Plxna2 – Plexin-A2, Mus musculus [P70207]

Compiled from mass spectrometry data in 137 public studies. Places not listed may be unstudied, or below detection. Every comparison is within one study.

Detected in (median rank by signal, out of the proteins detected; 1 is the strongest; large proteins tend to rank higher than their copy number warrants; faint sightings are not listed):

- cortical neurons (Mus musculus with West Nile virus) | rank 750 of 4800 (1 study)
- cortical GFP-negative cells | rank 630 of 3200 (1 study)
- liver sinusoidal endothelial cells | rank 910 of 6500 (1 study)
- embryonic cerebral cortex | rank 1200 of 6200 (2 studies, 790 to 1600)
- cultured hippocampal neurons | rank 1200 of 4400 (1 study)
- hippocampal neurons | rank 1900 of 8000 (1 study)
- neocortex | rank 1500 of 5100 (1 study)
- cerebral microvessels | rank 1000 of 2300 (1 study)
- corpus callosum | rank 1600 of 5100 (2 studies, 1000 to 2300)
- prefrontal cortex | rank 1800 of 6200 (3 studies, 930 to 2200)
- cortical neurons | rank 1700 of 5500 (7 studies, 850 to 3600)
- primary neurons | rank 2300 of 9200 (1 study)
- cortico-hippocampal neurons | rank 1500 of 3800 (1 study)
- embryo head | rank 2200 of 7400 (1 study)
- striatum | rank 2000 of 6100 (6 studies, 1600 to 3600)
- cerebral cortex | rank 2100 of 6500 (10 studies, middle half 1300 to 2700)
- mixed forebrain culture | rank 1500 of 3300 (1 study)
- cortical cultures (Mus musculus with Human alphaherpesvirus 1) | rank 1700 of 4100 (1 study)
- medial prefrontal cortex | rank 1500 of 2400 (1 study)
- brain | rank 2400 of 6000 (26 studies, middle half 1800 to 3100)
- cortex | rank 2300 of 5400 (2 studies)
- cortical cultures | rank 2000 of 4200 (1 study)
- MIN6 cells | rank 2900 of 8300 (1 study)
- glomeruli | rank 3400 of 9700 (1 study)
- fibroblasts | rank 3100 of 7900 (1 study)
- C2C12 myotubes | rank 2600 of 5400 (2 studies, 1700 to 3500)
- neural retina | rank 2800 of 6200 (2 studies, 1900 to 3700)
- calvarial osteoblasts | rank 2600 of 4800 (1 study)
- hippocampus | rank 2800 of 5300 (21 studies, middle half 2500 to 3100)
- nucleus accumbens | rank 2900 of 5400 (1 study)
- gonadal white adipocytes | rank 3600 of 7600 (1 study)
- thalamus | rank 3900 of 8800 (1 study)
- bEnd.3 cells | rank 3200 of 5300 (2 studies, 2900 to 3500)
- cortical astrocytes | rank 3500 of 6500 (1 study)
- visceral adipose tissue | rank 4200 of 8700 (1 study)
- subcutaneous adipose tissue | rank 4200 of 8700 (1 study)
- anterior presomitic mesoderm | rank 4000 of 7500 (1 study)
- hypothalamus | rank 3900 of 6700 (2 studies, 3100 to 4700)
- retina | rank 3800 of 6100 (5 studies, 1200 to 4400)
- intestinal epithelial cells | rank 4200 of 7300 (1 study)
- brown adipose tissue | rank 4500 of 7900 (1 study)
- N9 microglia | rank 4100 of 6300 (1 study)
- cerebellum | rank 4100 of 6300 (2 studies)
- posterior presomitic mesoderm | rank 4500 of 7400 (1 study)
- pancreatic cancer cells | rank 4500 of 7100 (1 study)
- somites | rank 4600 of 7500 (1 study)
- colon epithelial cells | rank 4600 of 7300 (2 studies, 4500 to 4600)
- thoracic aorta | rank 4900 of 7900 (1 study)
- kidney | rank 5600 of 11000 (1 study)
- brain endothelial cells | rank 4700 of 7200 (1 study)
- liver | rank 5100 of 8600 (3 studies, 2800 to 6000)
- lung | rank 5400 of 9400 (2 studies, 4700 to 6200)
- kidney glomerulus | rank 5200 of 8800 (1 study)
- colon | rank 5300 of 8800 (1 study)
- IMG microglial cells | rank 5300 of 8100 (1 study)
- podocytes | rank 5100 of 7400 (1 study)
- pancreas | rank 5400 of 7900 (1 study)
- hepatoma cells | rank 6000 of 8600 (1 study)

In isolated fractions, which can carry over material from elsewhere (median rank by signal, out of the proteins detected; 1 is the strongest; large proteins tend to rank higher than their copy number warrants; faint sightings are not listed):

- dermal microvascular endothelial cells, extracellular vesicles | rank 27 of 3300 (1 study)
- brain, membranes | rank 430 of 4300 (2 studies, 390 to 460)
- pancreatic cancer cells, cell surface | rank 170 of 590 (1 study)
- cerebral cortex, synaptoneurosomes | rank 800 of 8600 (1 study)
- neocortex, 80S ribosomes | rank 450 of 2200 (1 study)
- frontal cortex, synaptosomes | rank 650 of 3000 (1 study)
- neocortex, polysomes | rank 580 of 2000 (1 study)
- striatum, synaptosomes | rank 1300 of 7800 (1 study)
- brain, extracellular vesicles | rank 1000 of 3700 (1 study)
- small intestinal epithelial cells, membranes | rank 1300 of 6400 (1 study)
- brain endothelial cells, extracellular vesicles | rank 1200 of 4900 (1 study)
- cerebral cortex, synaptosomes | rank 1800 of 8100 (1 study)

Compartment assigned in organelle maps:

- plasma membrane | liver

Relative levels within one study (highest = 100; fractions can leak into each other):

- brain 100, liver 30, kidney 20
- cerebral cortex 100, hippocampus 55, cerebellum 29
- brain 100, liver 38, kidney 30
- fractions of neural stem cells: nucleus 100, whole 75, cytosol 47
- frontal cortex 100, hippocampus 72, olfactory bulb 52, striatum 43, down to cerebellum 20

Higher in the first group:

- mouse brain endothelial bEnd.3 cells; 5 uM corticosterone (24 h) vs medium control: 1.7-fold (n=5)
- cerebrospinal fluid of 3-month-old C57BL/6J mice; pexidartinib (PLX3397) microglia depletion vs untreated control: 1.7-fold (n=9)
- mouse EPP2 pancreatic cancer cells with doxycycline-induced Cas9; Ctu1 knockout vs control, both with 50 nM rapamycin: 1.6-fold (n=5)
- mouse EPP2 pancreatic cancer cells with doxycycline-induced Cas9; Elp3 knockout vs control, both with 50 nM rapamycin: 2-fold (n=5)
- mouse embryonic stem cell-derived gastruloids; 96 h vs 0 h: quantified only in 96 h (n=3)
- cultured primary mouse mast cells; IL-4 vs untreated: 1.7-fold (n=4)
- cultured primary mouse mast cells; IL-4 and IL-33 vs untreated: 1.8-fold (n=4)
- cultured primary mouse mast cells; IgE, IL-4 and IL-33 vs untreated: 1.9-fold (n=4)
- neocortex lysate of CD-1 mice; E15.5 vs E14: 2-fold (n=3)

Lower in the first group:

- cultured dorsal root ganglion explants of adult wild-type mice; oxaliplatin (50 uM, 48 h) vs vehicle: 2.5-fold (n=4)
- cultured dorsal root ganglion explants of adult wild-type mice; oxaliplatin (25 uM, 48 h) vs vehicle: 1.6-fold (n=4)
- medium conditioned for 24 h by gonadal white adipose tissue adipocytes from high-fat-diet-fed mice; medium from Atg7 knockout adipocytes vs medium from wild type adipocytes, both on high-fat diet: 4.2-fold (n=4)
- oocyte-like cells (mini-oocytes) induced in culture from mouse embryonic stem cells vs fully grown oocytes collected from ovaries of mice; 4F mini-oocytes (day 21) vs in vivo fully grown oocytes: quantified only in In vivo oocytes (n=3)
- oocyte-like cells (mini-oocytes) induced in culture from mouse embryonic stem cells vs fully grown oocytes collected from ovaries of mice; 8F mini-oocytes (day 21) vs in vivo fully grown oocytes: 2.9-fold (n=3)

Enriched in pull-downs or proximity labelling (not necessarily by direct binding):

- streptavidin pull-downs of biotinylated proteins from isolated cortical blood vessels of adult mice with astrocyte-specific AAV expression; astrocyte TurboID endfoot pull-down vs tdTomato control pull-down, both PBS-injected: quantified only in TurboID PBS (n=3)
- streptavidin pull-downs of biotinylated proteins from isolated cortical blood vessels of adult mice with astrocyte-specific AAV expression; astrocyte TurboID endfoot pull-down vs tdTomato control pull-down, both LPS-injected: quantified only in TurboID LPS (n=3)

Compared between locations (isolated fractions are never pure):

- Mus musculus; brain capillary fraction vs whole brain lysate: 2.7-fold lower (n=4)
- Mus musculus; cerebellum vs frontal cortex: 5.1-fold lower (n=8)
- Mus musculus; kidney vs brain: 5-fold lower (n=2)
- Mus musculus; kidney vs brain: 3.4-fold lower (n=2)
- Mus musculus; liver vs brain: 3.4-fold lower (n=2)
- Mus musculus; liver vs brain: 2.6-fold lower (n=2)
- mouse neural stem cells; nucleus vs cytosol: 2.1-fold higher (n=4)